Title: Equus caballus SHC1, SHC-transforming protein 1

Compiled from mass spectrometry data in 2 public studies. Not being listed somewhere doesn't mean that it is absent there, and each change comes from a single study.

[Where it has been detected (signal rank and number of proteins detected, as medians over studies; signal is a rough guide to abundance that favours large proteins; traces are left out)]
myofibroblasts	#2000 of 3200 (1 study)
superficial digital flexor tendon	#2700 of 4600 (1 study)
common digital extensor tendon	#2600 of 3800 (1 study)
deep digital flexor tendon	#2700 of 3900 (1 study)